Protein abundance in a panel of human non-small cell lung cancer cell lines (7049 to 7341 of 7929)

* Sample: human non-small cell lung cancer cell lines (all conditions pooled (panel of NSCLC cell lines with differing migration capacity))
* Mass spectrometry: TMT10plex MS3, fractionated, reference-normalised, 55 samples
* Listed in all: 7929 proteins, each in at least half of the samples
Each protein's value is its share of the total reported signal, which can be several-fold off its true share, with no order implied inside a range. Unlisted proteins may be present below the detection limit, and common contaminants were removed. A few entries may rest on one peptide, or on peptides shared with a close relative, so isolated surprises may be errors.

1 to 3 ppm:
ADP-ribosylhydrolase ARH1 (ADPRH) [P54922]; Aldo-keto reductase family 1 member C2 (AKR1C2) [P52895]; Ankyrin repeat domain-containing protein 39 (ANKRD39) [Q53RE8]; Anoctamin-10 (ANO10) [Q9NW15]; Amyloid-beta A4 precursor protein-binding family A member 3 (APBA3) [O96018]; DNA-(apurinic or apyrimidinic site) endonuclease 2 (APEX2) [Q9UBZ4]; Rho guanine nucleotide exchange factor 3 (ARHGEF3) [Q9NR81]; Armadillo repeat-containing X-linked protein 2 (ARMCX2) [Q7L311]; Ankyrin repeat and SOCS box protein 9 (ASB9) [Q96DX5]; Cysteine protease ATG4C (ATG4C) [Q96DT6]; Axin-1 (AXIN1) [O15169]; Baculoviral IAP repeat-containing protein 5 (BIRC5) [O15392]; Biotinidase (BTD) [P43251]; Uncharacterized protein C1orf94 (C1orf94) [Q6P1W5].
C2 domain-containing protein 3 (C2CD3) [Q4AC94]; Caspase recruitment domain-containing protein 8 (CARD8) [Q9Y2G2]; Coiled-coil domain-containing protein 149 (CCDC149) [Q6ZUS6]; C-C motif chemokine 20 (CCL20) [P78556]; Cell division cycle-associated 7-like protein (CDCA7L) [Q96GN5]; Cyclin-dependent kinase 11A (CDK11A) [Q9UQ88]; Centrosomal protein of 120 kDa (CEP120) [Q8N960]; Chondroitin sulfate glucuronyltransferase (CHPF2) [Q9P2E5]; Cytoskeleton-associated protein 2-like (CKAP2L) [Q8IYA6]; C-type lectin domain family 11 member A (CLEC11A) [Q9Y240]; Dihydropyrimidinase-related protein 1 (CRMP1) [Q14194]; DALR anticodon-binding domain-containing protein 3 (DALRD3) [Q5D0E6]; Serine/threonine-protein kinase DCLK1 (DCLK1) [O15075]; DNA fragmentation factor subunit beta (DFFB) [O76075].
Dehydrodolichyl diphosphate synthase complex subunit DHDDS (DHDDS) [Q86SQ9]; Polyprenol dehydrogenase (DHRSX) [Q8N5I4]; DnaJ homolog subfamily C member 30, mitochondrial (DNAJC30) [Q96LL9]; Protein downstream neighbor of Son (DONSON) [Q9NYP3]; D-aminoacyl-tRNA deacylase 1 (DTD1) [Q8TEA8]; tRNA-uridine aminocarboxypropyltransferase 1 (DTWD1) [Q8N5C7]; Dual specificity protein phosphatase 22 (DUSP22) [Q9NRW4]; Transcription factor E2F5 (E2F5) [Q15329]; Early estrogen-induced gene 1 protein (EEIG1) [Q5T9C2]; Eukaryotic translation initiation factor 1b (EIF1B) [O60739]; Protein EOLA2 (EOLA2) [Q96DE9]; Protein FAM193B (FAM193B) [Q96PV7]; Protein FAM219A (FAM219A) [Q8IW50]; F-box only protein 6 (FBXO6) [Q9NRD1].
Ferry endosomal RAB5 effector complex subunit 3 (FERRY3) [Q9NQ89]; Peptidyl-prolyl cis-trans isomerase FKBP11 (FKBP11) [Q9NYL4]; Leucine-rich repeat transmembrane protein FLRT3 (FLRT3) [Q9NZU0]; Fibromodulin (FMOD) [Q06828]; Polypeptide N-acetylgalactosaminyltransferase 4 (GALNT4) [Q8N4A0]; GATA zinc finger domain-containing protein 1 (GATAD1) [Q8WUU5]; E3 ubiquitin-protein ligase HECW2 (HECW2) [Q9P2P5]; Transcription factor HES-1 (HES1) [Q14469]; Homeobox-containing protein 1 (HMBOX1) [Q6NT76]; ICOS ligand (ICOSLG) [O75144]; Immortalization up-regulated protein (IMUP) [Q9GZP8]; Iroquois-class homeodomain protein IRX-6 (IRX6) [P78412]; Junctional adhesion molecule C (JAM3) [Q9BX67]; Cysteine-rich protein 2-binding protein (KAT14) [Q9H8E8].
Kazrin (KAZN) [Q674X7]; Kelch-like protein 20 (KLHL20) [Q9Y2M5]; Kelch-like protein 26 (KLHL26) [Q53HC5]; Serine/threonine-protein kinase LMTK2 (LMTK2) [Q8IWU2]; Ligand of Numb protein X 2 (LNX2) [Q8N448]; Low-density lipoprotein receptor-related protein 10 (LRP10) [Q7Z4F1]; Low-density lipoprotein receptor-related protein 11 (LRP11) [Q86VZ4]; Mastermind-like protein 1 (MAML1) [Q92585]; Mitogen-activated protein kinase 12 (MAPK12) [P53778]; Histidine protein methyltransferase 1 homolog (METTL18) [O95568]; Major facilitator superfamily domain-containing protein 6 (MFSD6) [Q6ZSS7]; Ubiquitin carboxyl-terminal hydrolase MINDY-3 (MINDY3) [Q9H8M7]; Mis18-binding protein 1 (MIS18BP1) [Q6P0N0]; Protein MMS22-like (MMS22L) [Q6ZRQ5].
Unconventional myosin-XV (MYO15A) [Q9UKN7]; Myomesin-1 (MYOM1) [P52179]; Nucleosome assembly protein 1-like 5 (NAP1L5) [Q96NT1]; Nuclear receptor coactivator 4 (NCOA4) [Q13772]; Nectin-3 (NECTIN3) [Q9NQS3]; Neuronal PAS domain-containing protein 2 (NPAS2) [Q99743]; Paladin (PALD1) [Q9ULE6]; Paralemmin-1 (PALM) [O75781]; Pre-B-cell leukemia transcription factor 3 (PBX3) [P40426]; Inactive tyrosine-protein kinase PEAK1 (PEAK1) [Q9H792]; Peroxisomal biogenesis factor 3 (PEX3) [P56589]; cAMP-dependent protein kinase inhibitor gamma (PKIG) [Q9Y2B9]; Membrane-associated tyrosine- and threonine-specific cdc2-inhibitory kinase (PKMYT1) [Q99640]; DNA-directed DNA/RNA polymerase mu (POLM) [Q9NP87].
cAMP-dependent protein kinase type I-beta regulatory subunit (PRKAR1B) [P31321]; Protein kinase C epsilon type (PRKCE) [Q02156]; Protein arginine N-methyltransferase 7 (PRMT7) [Q9NVM4]; Proline-rich protein 15 (PRR15) [Q8IV56]; Ras-related protein Rab-17 (RAB17) [Q9H0T7]; Ras-related protein Rab-6B (RAB6B) [Q9NRW1]; DNA repair protein RAD51 homolog 2 (RAD51B) [O15315]; RING finger and CHY zinc finger domain-containing protein 1 (RCHY1) [Q96PM5]; Rhomboid domain-containing protein 3 (RHBDD3) [Q9Y3P4]; Receptor-interacting serine/threonine-protein kinase 4 (RIPK4) [P57078]; E3 ubiquitin-protein ligase RNF170 (RNF170) [Q96K19]; Radical S-adenosyl methionine domain-containing protein 1, mitochondrial (RSAD1) [Q9HA92]; Reticulon-1 (RTN1) [Q16799]; DNA-binding protein SATB2 (SATB2) [Q9UPW6].
Protein SCAI (SCAI) [Q8N9R8]; Sodium channel and clathrin linker 1 (SCLT1) [Q96NL6]; SEC14-like protein 4 (SEC14L4) [Q9UDX3]; Neuronal-specific septin-3 (SEPTIN3) [Q9UH03]; Sideroflexin-2 (SFXN2) [Q96NB2]; Serine/threonine-protein kinase SIK3 (SIK3) [Q9Y2K2]; Long-chain fatty acid transport protein 1 (SLC27A1) [Q6PCB7]; Zinc transporter 6 (SLC30A6) [Q6NXT4]; Synaptosomal-associated protein 47 (SNAP47) [Q5SQN1]; Transcription factor Sp7 (SP7) [Q8TDD2]; Testican-2 (SPOCK2) [Q92563]; Histone-lysine N-methyltransferase SUV39H1 (SUV39H1) [O43463]; Synaptopodin-2 (SYNPO2) [Q9UMS6]; TBC1 domain family member 30 (TBC1D30) [Q9Y2I9].
Transmembrane emp24 domain-containing protein 1 (TMED1) [Q13445]; Non-receptor tyrosine-protein kinase TNK1 (TNK1) [Q13470]; Trinucleotide repeat-containing gene 18 protein (TNRC18) [O15417]; Two pore channel protein 1 (TPCN1) [Q9ULQ1]; Tetratricopeptide repeat protein 7B (TTC7B) [Q86TV6]; Thioredoxin domain-containing protein 16 (TXNDC16) [Q9P2K2]; Protein unc-93 homolog B1 (UNC93B1) [Q9H1C4]; von Hippel-Lindau disease tumor suppressor (VHL) [P40337]; U2 small nuclear ribonucleoprotein auxiliary factor 35 kDa subunit-related protein 1 (ZRSR2P1) [Q15695]; Zinc finger and SCAN domain-containing protein 26 (ZSCAN26) [Q16670]; Zinc finger protein ZXDC (ZXDC) [Q2QGD7].

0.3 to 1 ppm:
Beta-alanine-activating enzyme (AASDH) [Q4L235]; Iron-sulfur clusters transporter ABCB7, mitochondrial (ABCB7) [O75027]; Adrenocortical dysplasia protein homolog (ACD) [Q96AP0]; Prostatic acid phosphatase (ACP3) [P15309]; Activin receptor type-1 (ACVR1) [Q04771]; Nucleic acid dioxygenase ALKBH1 (ALKBH1) [Q13686]; S-adenosylmethionine decarboxylase proenzyme (AMD1) [P17707]; Amyloid beta precursor protein binding family B member 1 (APBB1) [O00213]; Arginase-2, mitochondrial (ARG2) [P78540]; Rho GTPase-activating protein 39 (ARHGAP39) [Q9C0H5]; Potassium-transporting ATPase alpha chain 1 (ATP4A) [P20648]; Beta-1,3-galactosyltransferase 6 (B3GALT6) [Q96L58]; Bcl-2 homologous antagonist/killer (BAK1) [Q16611]; Cholinesterase (BCHE) [P06276]; BCL-6 corepressor (BCOR) [Q6W2J9]; Bactericidal permeability-increasing protein (BPI) [P17213]; Bromodomain and PHD finger-containing protein 3 (BRPF3) [Q9ULD4]; Bromodomain and WD repeat-containing protein 1 (BRWD1) [Q9NSI6]; BTB/POZ domain-containing protein 10 (BTBD10) [Q9BSF8]; Complement C1q tumor necrosis factor-related protein 6 (C1QTNF6) [Q9BXI9]; UPF0462 protein C4orf33 (C4orf33) [Q8N1A6]; Carbonic anhydrase 5B, mitochondrial (CA5B) [Q9Y2D0]; Calmodulin-lysine N-methyltransferase (CAMKMT) [Q7Z624]; Caspase recruitment domain-containing protein 14 (CARD14) [Q9BXL6].
Coiled-coil domain-containing protein 14 (CCDC14) [Q49A88]; CCN family member 3 (CCN3) [P48745]; CD70 antigen (CD70) [P32970]; Cell migration-inducing and hyaluronan-binding protein (CEMIP) [Q8WUJ3]; Centromere protein N (CENPN) [Q96H22]; Centrosomal protein of 89 kDa (CEP89) [Q96ST8]; Lipid scramblase CLPTM1L (CLPTM1L) [Q96KA5]; Metal transporter CNNM3 (CNNM3) [Q8NE01]; COMM domain-containing protein 10 (COMMD10) [Q9Y6G5]; Carboxypeptidase A4 (CPA4) [Q9UI42]; Cystatin-SN (CST1) [P01037]; Cytochrome P450 2S1 (CYP2S1) [Q96SQ9]; Cytohesin-2 (CYTH2) [Q99418]; DDB1- and CUL4-associated factor 15 (DCAF15) [Q66K64]; DCN1-like protein 3 (DCUN1D3) [Q8IWE4]; C-myc promoter-binding protein (DENND4A) [Q7Z401]; Cytoplasmic dynein 2 intermediate chain 1 (DYNC2I1) [Q8WVS4]; Transcription factor E2F6 (E2F6) [O75461]; ECE2 [O60344]; Endoglin (ENG) [P17813]; Band 4.1-like protein 4B (EPB41L4B) [Q9H329]; Fatty acid-binding protein, adipocyte (FABP4) [P15090]; Acyl-CoA (8-3)-desaturase (FADS1) [O60427]; Protein FAM110C (FAM110C) [Q1W6H9].
Protein FAM13A (FAM13A) [O94988]; Protein FAM76A (FAM76A) [Q8TAV0]; Folliculin (FLCN) [Q8NFG4]; Forkhead box protein P4 (FOXP4) [Q8IVH2]; FERM domain-containing protein 4A (FRMD4A) [Q9P2Q2]; Follistatin-related protein 3 (FSTL3) [O95633]; Frizzled-6 (FZD6) [O60353]; Lysophospholipase D GDPD1 (GDPD1) [Q8N9F7]; Flap endonuclease GEN homolog 1 (GEN1) [Q17RS7]; Glucose-fructose oxidoreductase domain-containing protein 1 (GFOD1) [Q9NXC2]; N-acetylglucosamine-1-phosphotransferase subunit gamma (GNPTG) [Q9UJJ9]; G patch domain-containing protein 2-like (GPATCH2L) [Q9NWQ4]; Vasculin-like protein 1 (GPBP1L1) [Q9HC44]; Glutathione S-transferase theta-2 (GSTT2) [P0CG29]; General transcription factor II-I repeat domain-containing protein 1 (GTF2IRD1) [Q9UHL9]; GTP-binding protein 8 (GTPBP8) [Q8N3Z3]; Histone H2B type 1-L (H2BC13) [Q99880]; HAUS augmin-like complex subunit 7 (HAUS7) [Q99871]; HIG1 domain family member 2A, mitochondrial (HIGD2A) [Q9BW72]; Zinc finger protein 40 (HIVEP1) [P15822]; Hyccin 2 (HYCC2) [Q8IXS8]; Interleukin-1 receptor accessory protein (IL1RAP) [Q9NPH3]; Protein ILRUN (ILRUN) [Q9H6K1]; Inositol-trisphosphate 3-kinase A (ITPKA) [P23677].
Protein jagged-1 (JAG1) [P78504]; Protein jagunal homolog 1 (JAGN1) [Q8N5M9]; Protein TALPID3 (KIAA0586) [Q9BVV6]; Krueppel-like factor 10 (KLF10) [Q13118]; Lysophospholipid acyltransferase LPCAT4 (LPCAT4) [Q643R3]; Melanoma-associated antigen 12 (MAGEA12) [P43365]; Melanoma-associated antigen 9 (MAGEA9) [P43362]; Mitogen-activated protein kinase kinase kinase 4 (MAP3K4) [Q9Y6R4]; Mitogen-activated protein kinase kinase kinase 5 (MAP3K5) [Q99683]; C-Jun-amino-terminal kinase-interacting protein 3 (MAPK8IP3) [Q9UPT6]; MBT domain-containing protein 1 (MBTD1) [Q05BQ5]; Microsomal glutathione S-transferase 2 (MGST2) [Q99735]; Glutathione S-transferase 3, mitochondrial (MGST3) [O14880]; MHC class I polypeptide-related sequence B (MICB) [Q29980]; Mitochondrial dynamics protein MID49 (MIEF2) [Q96C03]; MOB kinase activator 3B (MOB3B) [Q86TA1]; MAGUK p55 subfamily member 2 (MPP2) [Q14168]; E3 ubiquitin-protein ligase MSL2 (MSL2) [Q9HCI7]; Metallothionein-1A (MT1A) [P04731]; Metal regulatory transcription factor 1 (MTF1) [Q14872]; Mitochondrial fission regulator 2 (MTFR2) [Q6P444]; Mucin-13 (MUC13) [Q9H3R2]; F-box only protein 50 (NCCRP1) [Q6ZVX7]; NADH dehydrogenase [ubiquinone] 1 beta subcomplex subunit 8, mitochondrial (NDUFB8) [O95169].
Nitric oxide synthase 1 (NOS1) [P29475]; Nostrin (NOSTRIN) [Q8IVI9]; Oxysterol-binding protein-related protein 6 (OSBPL6) [Q9BZF3]; OTU domain-containing protein 3 (OTUD3) [Q5T2D3]; Phosphoprotein associated with glycosphingolipid-enriched microdomains 1 (PAG1) [Q9NWQ8]; Partitioning defective 3 homolog B (PARD3B) [Q8TEW8]; Poly(rC)-binding protein 4 (PCBP4) [P57723]; Polycomb group RING finger protein 2 (PCGF2) [P35227]; Polycomb group RING finger protein 5 (PCGF5) [Q86SE9]; [Pyruvate dehydrogenase [acetyl-transferring]]-phosphatase 2, mitochondrial (PDP2) [Q9P2J9]; 6-phosphofructo-2-kinase/fructose-2,6-bisphosphatase 4 (PFKFB4) [Q16877]; PHD finger protein 19 (PHF19) [Q5T6S3]; Polymeric immunoglobulin receptor (PIGR) [P01833]; Puratrophin-1 (PLEKHG4) [Q58EX7]; Phospholipid transfer protein (PLTP) [P55058]; Periostin (POSTN) [Q15063]; E3 ubiquitin-protein ligase PPP1R11 (PPP1R11) [O60927]; Serine/threonine-protein phosphatase 2B catalytic subunit gamma isoform (PPP3CC) [P48454]; Protease-associated domain-containing protein 1 (PRADC1) [Q9BSG0]; PR domain zinc finger protein 10 (PRDM10) [Q9NQV6]; Protein kinase C eta type (PRKCH) [P24723]; Proline-rich protein 14 (PRR14) [Q9BWN1]; Prostaglandin G/H synthase 1 (PTGS1) [P23219]; Tyrosine-protein phosphatase non-receptor type 18 (PTPN18) [Q99952].
Rab11 family-interacting protein 4 (RAB11FIP4) [Q86YS3]; Guanine nucleotide exchange factor for Rab-3A (RAB3IL1) [Q8TBN0]; Helicase ARIP4 (RAD54L2) [Q9Y4B4]; Reticulocalbin-3 (RCN3) [Q96D15]; Refilin-B (RFLNB) [Q8N5W9]; Regulator of G-protein signaling 12 (RGS12) [O14924]; Regulator of G-protein signaling 19 (RGS19) [P49795]; Inactive rhomboid protein 2 (RHBDF2) [Q6PJF5]; Zinc finger protein Rlf (RLF) [Q13129]; RUS family member 1 (RUSF1) [Q96GQ5]; Syntenin-2 (SDCBP2) [Q9H190]; Epidermal retinol dehydrogenase 2 (SDR16C5) [Q8N3Y7]; Selenoprotein N (SELENON) [Q9NZV5]; Neuroserpin (SERPINI1) [Q99574]; E3 ubiquitin-protein ligase SH3RF2 (SH3RF2) [Q8TEC5]; E3 ubiquitin-protein ligase SHPRH (SHPRH) [Q149N8]; Schlafen family member 13 (SLFN13) [Q68D06]; Mothers against decapentaplegic homolog 1 (SMAD1) [Q15797]; Stromal membrane-associated protein 1 (SMAP1) [Q8IYB5]; U11/U12 small nuclear ribonucleoprotein 35 kDa protein (SNRNP35) [Q16560]; Transcription factor SOX-9 (SOX9) [P48436]; Secreted phosphoprotein 24 (SPP2) [Q13103]; CMP-N-acetylneuraminate-beta-galactosamide-alpha-2,3-sialyltransferase 4 (ST3GAL4) [Q11206]; StAR-related lipid transfer protein 4 (STARD4) [Q96DR4].
Stanniocalcin-1 (STC1) [P52823]; Stanniocalcin-2 (STC2) [O76061]; Striatin-interacting protein 2 (STRIP2) [Q9ULQ0]; Synaptogyrin-1 (SYNGR1) [O43759]; TBC1 domain family member 1 (TBC1D1) [Q86TI0]; Tectonic-3 (TCTN3) [Q6NUS6]; Tubulin epsilon and delta complex protein 1 (TEDC1) [Q86SX3]; Transmembrane channel-like protein 5 (TMC5) [Q6UXY8]; Transmembrane protein 177 (TMEM177) [Q53S58]; Tropomodulin-2 (TMOD2) [Q9NZR1]; TOX high mobility group box family member 2 (TOX2) [Q96NM4]; Trafficking protein particle complex subunit 14 (TRAPPC14) [Q8WVR3]; E3 ubiquitin-protein ligase TRIM22 (TRIM22) [Q8IYM9]; E3 ubiquitin-protein ligase TRIM8 (TRIM8) [Q9BZR9]; Testis-specific Y-encoded-like protein 4 (TSPYL4) [Q9UJ04]; Tetratricopeptide repeat protein 39B (TTC39B) [Q5VTQ0]; Tetratricopeptide repeat protein 8 (TTC8) [Q8TAM2]; Tubulin alpha chain-like 3 (TUBAL3) [A6NHL2]; Ubiquitin-conjugating enzyme E2 J1 (UBE2J1) [Q9Y385]; V-set and transmembrane domain-containing protein 2-like protein (VSTM2L) [Q96N03]; mRNA decay activator protein ZFP36 (ZFP36) [P26651]; Zinc finger protein 131 (ZNF131) [P52739]; Zinc finger protein OZF (ZNF146) [Q15072]; Zinc finger protein 219 (ZNF219) [Q9P2Y4].
Zinc finger protein 692 (ZNF692) [Q9BU19]; Zinc finger protein 703 (ZNF703) [Q9H7S9].